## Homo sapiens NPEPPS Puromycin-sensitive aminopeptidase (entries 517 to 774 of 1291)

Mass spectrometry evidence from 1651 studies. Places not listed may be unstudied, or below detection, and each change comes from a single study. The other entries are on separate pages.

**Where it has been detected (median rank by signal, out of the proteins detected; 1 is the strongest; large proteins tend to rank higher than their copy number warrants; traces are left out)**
SK-N-SH cells	#460 of 3300 (1 study)
K562 cells	#620 of 6000 (22 studies, middle half 480 to 690)
Hs68 cells	#270 of 1200 (1 study)
SK-N-SH cells (Homo sapiens with West Nile virus)	#450 of 3200 (1 study)
AMO-1 cells	#580 of 5300 (1 study)
3D intestinal model (Homo sapiens with Entamoeba histolytica)	#280 of 1200 (1 study)
amnion	#360 of 2100 (1 study)
C1R cells	#380 of 2200 (1 study)
bronchoalveolar lavage fluid	#350 of 1900 (4 studies, 250 to 860)
myospheres	#400 of 2500 (1 study)
activated CD4+ T cells	#470 of 3400 (1 study)
LN-229 cells	#430 of 2900 (1 study)
HaCaT cells	#460 of 3200 (8 studies, middle half 380 to 560)
Hs 578T cells	#600 of 5600 (2 studies, 250 to 960)
NCI-H929 cells	#740 of 8500 (1 study)
left ventricle myocardium	#420 of 2700 (2 studies, 240 to 600)
SW620 cells	#570 of 5000 (6 studies, 260 to 800)
bronchial epithelial cells	#490 of 3600 (2 studies, 280 to 700)
thymus	#450 of 3100 (1 study)
macrophages	#490 of 3600 (2 studies, 420 to 550)
CD3+ T cells	#450 of 3100 (1 study)
MM6 cells	#620 of 5900 (1 study)
MFM223 and MDA-MB-231 cells	#680 of 6900 (1 study)
CD4+ T cells	#590 of 5200 (4 studies, 450 to 2400)
SK-HEP-1 cells	#490 of 3600 (1 study)
stratum corneum	#480 of 3500 (1 study)
kidney tubules	#570 of 5000 (1 study)
astrocytes	#520 of 4000 (3 studies, 360 to 630)
intervertebral disc	#300 of 1400 (1 study)
UM-UC-3 cells	#530 of 4100 (2 studies, 280 to 770)
Burkitt lymphoma tumor	#570 of 4900 (1 study)
SGBS preadipocytes	#420 of 2600 (1 study)
DKFZ-BT66 cells	#620 of 5700 (1 study)
iPSC-derived cardiomyocyte differentiation culture	#540 of 4400 (1 study)
colon cancer cells	#640 of 6100 (1 study)
SK-N-SH cells (Homo sapiens with Japanese encephalitis virus)	#460 of 3200 (1 study)
brain endothelial cells	#760 of 8500 (1 study)
HD-MB03 cells	#540 of 4300 (2 studies, 310 to 770)
HSMM-C3 cells	#530 of 4100 (1 study)
meibomian gland carcinoma cells	#510 of 3800 (1 study)
reticulocytes	#280 of 1200 (1 study)
colorectal tumor	#520 of 4000 (5 studies, 320 to 920)
DAOY cells	#640 of 5900 (2 studies, 510 to 760)
low-density neutrophils	#470 of 3200 (1 study)
tear fluid and conjunctival cells	#280 of 1100 (1 study)
chronic lymphocytic leukemia cells	#520 of 3800 (3 studies, 240 to 720)
OCI-AML2 cells	#610 of 5200 (2 studies, 590 to 620)
LS174T cells	#580 of 4700 (2 studies, 530 to 620)
iPSC-derived midbrain dopaminergic neurons	#690 of 6800 (2 studies, 420 to 960)
DLD-1 cells	#580 of 4600 (7 studies, 320 to 890)
OV81.2 cells	#720 of 7200 (1 study)
MDA-MB-415 cells	#540 of 4000 (1 study)
esophagus	#450 of 2800 (6 studies, 150 to 930)
Merkel cell carcinoma xenograft tumor (Homo sapiens with Mus musculus)	#880 of 11000 (1 study)
MSTO-211H spheroids	#160 of 360 (1 study)
NCM460 cells	#310 of 1300 (1 study)
SiHa cells	#320 of 1400 (1 study)
regulatory T cells	#480 of 3100 (1 study)
mature monocyte-derived dendritic cells (Homo sapiens with human herpesvirus 1)	#530 of 3800 (1 study)
NIH:OVCAR-3 cells	#600 of 4900 (1 study)
alveoli	#320 of 1400 (1 study)
EBC-1 cells	#610 of 5000 (2 studies, 500 to 720)
iPSC-derived macrophages	#580 of 4500 (4 studies, 350 to 760)
blood	#400 of 2200 (2 studies, 310 to 490)
Mono-Mac-6 cells	#670 of 6000 (1 study)
451Lu cells	#540 of 4000 (1 study)
colon	#570 of 4300 (9 studies, middle half 380 to 650)
astrocytes (Homo sapiens with Human immunodeficiency virus 1 with Severe acute respiratory syndrome coronavirus 2)	#640 of 5600 (1 study)
foreskin fibroblasts	#470 of 3000 (3 studies, 240 to 640)
meninges	#460 of 2800 (2 studies, 150 to 760)
visceral adipose tissue	#410 of 2300 (3 studies, 330 to 490)
OPM-2 cells	#790 of 8100 (1 study)
NCI-H1650 cells	#510 of 3300 (1 study)
cartilage	#220 of 620 (1 study)
hepatic stellate cells	#710 of 6400 (1 study)
N/TERT keratinocytes	#600 of 4700 (1 study)
HMEC-1 cells	#510 of 3300 (1 study)
sweat	#270 of 920 (2 studies, 260 to 270)
cardiac fibroblasts	#500 of 3200 (2 studies, 330 to 670)
prostate	#450 of 2500 (3 studies, 350 to 760)
pancreatic stroma	#400 of 2000 (1 study)
THP-1 cells	#600 of 4400 (19 studies, middle half 450 to 880)
SW48 cells	#520 of 3400 (1 study)
MelJuSo cells	#640 of 5000 (2 studies, 560 to 710)
breast tumor	#510 of 3200 (9 studies, middle half 300 to 640)
mature monocyte-derived dendritic cells	#550 of 3800 (1 study)
SK-MEL-28 cells	#750 of 7000 (2 studies, 470 to 1000)
olfactory neuroepithelial cells	#490 of 2900 (1 study)
VM-Cub-1 cells	#440 of 2400 (1 study)
BT12 cells	#440 of 2400 (1 study)
THP-1 cells (Homo sapiens with Semliki Forest virus)	#640 of 4900 (1 study)
786-O cells	#370 of 1600 (1 study)
sputum	#340 of 1400 (4 studies, 150 to 430)
OVCAR-8 cells	#590 of 4100 (2 studies, 520 to 650)
CD8+ CAR-T cells	#730 of 6400 (1 study)
skin-derived mast cells	#580 of 4100 (1 study)
MV4-11 cells	#730 of 6300 (6 studies, 560 to 1000)
patient-derived glioblastoma cells	#590 of 4100 (1 study)
PANC-1 and stellate cell co-culture	#430 of 2200 (1 study)
THP-1 cells (Homo sapiens with Mycobacterium marinum)	#510 of 3100 (1 study)
MOLM-13 cells	#640 of 4800 (4 studies, 580 to 1200)
naive B cells	#530 of 3300 (2 studies, 520 to 550)
temporal artery	#610 of 4200 (1 study)
heart	#550 of 3500 (4 studies, 280 to 690)
THP-1 macrophages	#660 of 4900 (9 studies, middle half 450 to 720)
LP-1 cells	#850 of 8100 (1 study)
red blood cells	#260 of 760 (5 studies, 210 to 400)
intervertebral disc (Homo sapiens with Mycobacterium tuberculosis)	#350 of 1400 (1 study)
stem cell-derived islets	#640 of 4700 (1 study)
differentiated SH-SY5Y cells	#340 of 1300 (1 study)
urinary bladder	#520 of 3100 (2 studies, 390 to 650)
OCI-AML5 cells	#720 of 5900 (1 study)
MD55A3 cells	#830 of 7700 (1 study)
testicular peritubular cells	#320 of 1200 (1 study)
HCC38 cells	#290 of 960 (1 study)
induced hepatocytes	#730 of 5900 (1 study)
bone marrow leukemic blasts	#440 of 2200 (1 study)
RPMI-8226 cells	#660 of 4900 (3 studies, 340 to 740)
jejunal mucosa	#760 of 6400 (1 study)
colon organoids	#550 of 3300 (3 studies, 150 to 970)
HMy2.C1R cells	#850 of 7700 (1 study)
skin tumor	#780 of 6500 (1 study)
colon goblet cells	#800 of 6800 (1 study)
C-33 A cells	#360 of 1400 (1 study)
NCI-H2030 cells	#730 of 5600 (2 studies, 640 to 820)
AML blasts	#740 of 5800 (2 studies, 650 to 830)
CHME3 cells	#600 of 3800 (1 study)
peripheral blood leukemia cells	#740 of 5600 (3 studies, 720 to 920)
tumor interstitial fluid	#370 of 1400 (2 studies, 250 to 480)
acute myeloid leukemia cells	#650 of 4300 (1 study)
epidermis of skin equivalent	#600 of 3700 (1 study)
LPS141 cells	#810 of 6600 (1 study)
diffuse intrinsic pontine glioma cells	#500 of 2600 (1 study)
ileum	#590 of 3500 (1 study)
AC16 cells	#800 of 6500 (2 studies, 560 to 1000)
monocyte-derived mature dendritic cells	#620 of 3900 (1 study)
epidermal keratinocytes	#540 of 2900 (3 studies, 520 to 780)
U937 cells	#730 of 5400 (6 studies, 260 to 1500)
ML-2 cells	#760 of 5800 (1 study)
monocyte-derived mature dendritic cells (Homo sapiens with Human alphaherpesvirus 1)	#620 of 3900 (1 study)
mobilized peripheral blood CD34+ cells	#920 of 8300 (1 study)
HFF-1 cells (Homo sapiens with Monkeypox virus)	#550 of 3000 (1 study)
kidney organoids	#620 of 3800 (2 studies, 580 to 670)
SQ20B cells	#570 of 3200 (1 study)
saliva	#270 of 740 (9 studies, middle half 120 to 350)
endometrial stromal cells	#360 of 1300 (1 study)
SEM cells	#910 of 8100 (1 study)
monocyte-derived mature dendritic cells (Homo sapiens with Human alphaherpesvirus 2)	#630 of 3900 (1 study)
KM12C cells	#830 of 6800 (1 study)
iPSC-derived endothelial cells	#830 of 6700 (1 study)
interventricular septum	#750 of 5400 (1 study)
iPSC-derived cardioids	#690 of 4600 (1 study)
PLB-985 cells	#780 of 5900 (1 study)
B cells	#550 of 2900 (3 studies, 370 to 650)
neuroepithelial stem cells	#580 of 3200 (1 study)
aortic smooth muscle cells	#740 of 5300 (1 study)
Hs 766T cells	#540 of 2700 (1 study)
embryo	#360 of 1200 (1 study)
bone marrow mesenchymal stromal cells	#720 of 4800 (2 studies, 330 to 1100)
C3A cells	#610 of 3400 (1 study)
KM12SM cells	#840 of 6700 (1 study)
esophageal epithelium	#520 of 2500 (1 study)
DKFZ-BT40 cells	#780 of 5600 (1 study)
NT2 cells	#810 of 6100 (2 studies, 480 to 1100)
liver spheroids	#810 of 5900 (1 study)
Jurkat cells	#830 of 6200 (17 studies, middle half 670 to 1100)
mature monocyte-derived dendritic cells (Homo sapiens with human herpesvirus 2)	#650 of 3800 (1 study)
HT-1080 cells	#750 of 5000 (5 studies, 460 to 980)
WM-266-4 cells	#520 of 2500 (1 study)
CD34+ bone marrow cells	#680 of 4100 (1 study)
HCA2 fibroblasts	#470 of 2000 (1 study)
neuroblastoma cells	#550 of 2700 (2 studies, 400 to 700)
3D intestinal model	#350 of 1100 (1 study)
fibroblasts (Homo sapiens with Human betaherpesvirus 5)	#890 of 6900 (1 study)
ERα-CALUX cells	#740 of 4700 (1 study)
WPMY-1 cells	#600 of 3100 (1 study)
monocytes (Homo sapiens with Zika virus)	#580 of 2800 (1 study)
BLM cells	#960 of 7700 (1 study)
fibroblastic foci	#490 of 2000 (2 studies, 420 to 560)
OVCAR-3 cells	#1000 of 8700 (2 studies, 500 to 1500)
cardiac microtissue	#630 of 3300 (1 study)
prostate cancer cells	#930 of 7100 (3 studies, 750 to 940)
KURAMOCHI cells	#790 of 5100 (1 study)
exocrine pancreas	#840 of 5800 (2 studies, 820 to 870)
colorectal adenoma	#800 of 5200 (2 studies, 640 to 950)
kidney	#620 of 3100 (8 studies, middle half 510 to 730)
AML cells	#850 of 5800 (4 studies, 270 to 1200)
NLF cells	#670 of 3600 (1 study)
A673 cells	#860 of 5900 (2 studies, 690 to 1000)
blastocyst	#850 of 5800 (1 study)
coronary artery endothelial cells	#700 of 3900 (4 studies, 130 to 1100)
glomerulus	#430 of 1400 (5 studies, 270 to 690)
endometrial organoids	#370 of 1100 (1 study)
synovial fibroblasts	#720 of 4100 (2 studies, 200 to 1200)
H1975 cells	#620 of 3000 (1 study)
lung	#660 of 3400 (9 studies, middle half 480 to 820)
22Rv1 cells	#810 of 5100 (9 studies, middle half 310 to 890)
jejunal enterocytes	#890 of 6200 (1 study)
seminal vesicle	#490 of 1800 (1 study)
umbilical cord blood	#530 of 2200 (1 study)
Caki-1 cells	#480 of 1700 (2 studies, 450 to 500)
carotid atherosclerotic plaque	#630 of 3000 (2 studies, 270 to 990)
skeletal muscle organoids	#350 of 920 (1 study)
SK-MEL-239 cells	#790 of 4700 (1 study)
cardiac organoids	#820 of 5000 (2 studies, 650 to 980)
appendix	#520 of 2000 (1 study)
frontal lobe	#630 of 3000 (1 study)
mural thrombus	#490 of 1700 (1 study)
leukemic stem/progenitor cells	#1000 of 7800 (1 study)
HPDE cells	#600 of 2500 (1 study)
placenta	#470 of 1600 (3 studies, 210 to 710)
T-ALL cells	#820 of 4800 (2 studies, 330 to 1300)
MO3.13 cells	#510 of 1800 (4 studies, 270 to 700)
T cells	#730 of 3700 (7 studies, 540 to 1400)
BxPC-3 cells	#690 of 3300 (3 studies, 440 to 690)
bone marrow mesenchymal progenitor cells	#710 of 3500 (1 study)
myocardium	#640 of 2800 (1 study)
SK-MEL-2 cells	#980 of 6600 (1 study)
adipose tissue mast cells	#660 of 3000 (1 study)
chorionic villi	#340 of 770 (1 study)
OVSAHO cells	#860 of 5000 (1 study)
NBL-S cells	#760 of 3900 (1 study)
right atrial appendage	#770 of 3900 (1 study)
thoracic aorta	#1000 of 6800 (1 study)
peripheral blood AML blasts	#910 of 5500 (1 study)
CD8+ T cells	#600 of 2400 (4 studies, 490 to 650)
hTERT-BJ-5ta fibroblasts	#590 of 2300 (1 study)
subcutaneous adipose tissue	#690 of 3100 (4 studies, 390 to 1200)
HL-60 cells	#840 of 4600 (6 studies, 270 to 3100)
carotid artery	#580 of 2200 (1 study)
vestibular schwannoma	#290 of 530 (1 study)
1411H cells	#570 of 2100 (1 study)
HEL cells	#930 of 5500 (1 study)
umbilical vein endothelial cells	#810 of 4100 (6 studies, 240 to 1000)
breast lobules	#380 of 900 (1 study)
MCF7-TR cells	#450 of 1300 (1 study)
BE(2)-C cells	#940 of 5400 (2 studies, 730 to 1100)
tonsil	#770 of 3600 (2 studies, 640 to 890)
pheochromocytoma cells	#770 of 3600 (1 study)
thyroid gland	#820 of 4000 (3 studies, 250 to 840)
SU-DIPGXIII cells	#660 of 2600 (1 study)
OCI-AML3 cells	#860 of 4300 (3 studies, 550 to 1800)
hematopoietic stem cells	#770 of 3500 (1 study)
SNU-475 cells	#420 of 1000 (1 study)
ES-2 cells	#910 of 4800 (1 study)
peripheral nerve	#280 of 450 (1 study)
ventricular zone	#670 of 2600 (1 study)
umbilical artery	#300 of 500 (1 study)
H460 cells	#920 of 4800 (2 studies, 820 to 1000)
ascending colon	#640 of 2300 (1 study)
trigeminal ganglion	#640 of 2300 (1 study)
vertebra	#1000 of 5700 (1 study)
iPSC-derived neural stem cells	#520 of 1500 (1 study)
MDA-MB-436 cells	#550 of 1600 (1 study)
mammary gland	#420 of 950 (1 study)
iPSC-derived neural stem cells (Homo sapiens with Dengue virus)	#530 of 1500 (1 study)
KM12 cells	#1000 of 5500 (2 studies, 270 to 1800)
skin dermal-epidermal junction	#420 of 920 (1 study)